At2g16595 – Translocon-associated protein subunit alpha in Arabidopsis thaliana

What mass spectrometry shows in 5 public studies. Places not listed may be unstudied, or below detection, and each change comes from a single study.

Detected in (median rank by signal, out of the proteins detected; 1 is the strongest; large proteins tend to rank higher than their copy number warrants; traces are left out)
* seed | rank 1800 of 7800 (1 study)
* dry seed | rank 1900 of 2800 (1 study)
* whole plant | rank 4900 of 10000 (1 study)

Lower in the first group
* imbibed (48 h) vs freshly harvested seeds, polysomal fraction [seeds of Arabidopsis thaliana accession Col-0]: 3.3x (n=3)
* nitrogen starvation vs control with nitrogen, in atg8 nine-gene mutant [Arabidopsis thaliana plants]: 1.7x (n=4)